# TOM22 (Tom22p) in Candida albicans [Q59LZ9]

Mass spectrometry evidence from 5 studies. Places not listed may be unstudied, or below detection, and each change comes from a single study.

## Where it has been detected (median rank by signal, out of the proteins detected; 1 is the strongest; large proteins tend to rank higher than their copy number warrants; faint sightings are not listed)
• cultured cells [rank 1100 of 3600 (3 studies, 160 to 1200)]
• bone marrow-derived macrophages (Mus musculus with Candida albicans) [rank 2300 of 9300 (1 study)]

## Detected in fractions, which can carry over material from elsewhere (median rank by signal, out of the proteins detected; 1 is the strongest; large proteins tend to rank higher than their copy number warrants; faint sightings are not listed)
• cultured cells, mitochondria [rank 310 of 2000 (1 study)]